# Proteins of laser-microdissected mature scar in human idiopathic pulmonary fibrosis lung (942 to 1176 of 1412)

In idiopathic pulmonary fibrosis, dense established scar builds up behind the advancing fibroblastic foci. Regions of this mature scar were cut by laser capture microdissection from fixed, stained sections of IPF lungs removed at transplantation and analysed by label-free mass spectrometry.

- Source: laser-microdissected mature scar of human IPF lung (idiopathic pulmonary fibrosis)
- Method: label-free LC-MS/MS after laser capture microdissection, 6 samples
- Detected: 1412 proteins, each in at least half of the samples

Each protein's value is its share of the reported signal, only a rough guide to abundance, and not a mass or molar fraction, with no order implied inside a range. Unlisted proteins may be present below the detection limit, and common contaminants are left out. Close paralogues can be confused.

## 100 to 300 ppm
- ACLY
- AIFM1
- ALDH3A2
- ATL3
- C1QC
- CIRBP
- COLGALT1
- COX4I1
- DBNL
- DERA
- ECI1
- EIF3G
- ETFA
- GALK1
- GMPPA
- GNA11
- HNRNPDL
- LSM3
- MTCH2
- NDRG1
- NDUFA13
- NDUFS1
- NNT
- PDCD4
- PLIN3
- QARS1
- RBM8A
- SF3A3
- SF3B4
- SNRNP70
- SNRPA1
- SNX1
- TARS1
- TBCA
- TMEM33
- TOLLIP
- TPT1
- TXNDC17
- UBA2
- VAC14

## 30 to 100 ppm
- ACBD3
- ACP1
- ACP2
- AGL
- AHSG
- AIP
- ALDH16A1
- ALDH18A1
- ALDH1B1
- ANK1
- AP2A2
- AP3B1
- APEH
- APOA2
- ARHGEF2
- ARL1
- ARPC1A
- ARPC5L
- ATP6V0D1
- ATP6V1H
- BCAP31
- BPI
- BUB3
- C7
- CA2
- CAB39
- CCAR2
- CD109
- CFB
- CFH
- CNP
- COL6A6
- COLEC12
- COPE
- COPS4
- COPS7A
- CORO7
- COX6C
- CTNNB1
- CTSH
- CTTN
- CYBB
- DBN1
- DCTN3
- DDRGK1
- DDX19A/DDX19B
- DDX23
- DNM1L
- DNPH1
- DPP3
- DPP4
- DUSP3
- ECM1
- EIF2S2
- EML4
- ENO2
- EPB41L3
- ERAP1
- ETF1
- EVL
- EWSR1
- FARSA
- FDPS
- FERMT2
- FH
- FLII
- FLOT2
- FUBP3
- G3BP1
- GALM
- GFPT1
- GFUS
- GLOD4
- GNAI1
- GNAI3
- GNPDA1
- GSTA1/GSTA2/GSTA3
- GSTM3
- GSTT1
- GYG1
- H1-10
- HACD3
- HADH
- HCLS1
- HK3
- HLA-DPA1
- HSD17B12
- HSPA4
- IL16
- ITGAM
- IVD
- KIF5B
- KTN1
- LCN2
- LMOD1
- LRPPRC
- LSM6
- M6PR
- MANF
- MAPK3
- MESD
- MPST
- MTARC2
- MYH14
- MYO1D
- MYO1F
- MYO1G
- NAP1L4
- NAPRT
- NCSTN
- NDUFA9
- NDUFS2
- NDUFS3
- NDUFV2
- NHERF1
- NIBAN1
- NME1
- NME3
- NOMO2/NOMO3/NOMO1
- OSTF1
- PABPN1
- PAICS
- PALM
- PARP1
- PDAP1
- PDCD5
- PDIA5
- PDLIM3
- PDXK
- PFDN2
- PLG
- POR
- PPP1CA
- PPP1R12A
- PPP1R7
- PPP2CA/PPP2CB
- PRKAA1
- PRKG1
- PRPF8
- PSMC6
- PSMD13
- PTPA
- QKI
- RAB8A
- RBBP4
- RBM14
- RBM25
- RECQL
- RELA
- RHOG
- ROCK2
- RPL36
- RPS6KA3
- SART3
- SEC61B
- SERBP1
- SERPIND1
- SFTPB
- SFXN1
- SH3GLB1
- SHMT2
- SLC25A1
- SLC25A12
- SLC25A24
- SLC25A5
- SNRNP200
- SNRPA
- SNTB2
- SNX9
- SRP68
- SRP72
- SRPRB
- SRRM2
- SRSF5
- SRSF6
- STAT3
- STS
- SUMF2
- SUN2
- TCERG1
- THBS1
- THRAP3
- TJP1
- TMEM119
- TMPO
- TNC
- TPP2
- TPPP3
- TSN
- U2AF2
- UFL1
- UPF1
- USP14
- WAS
- XPO7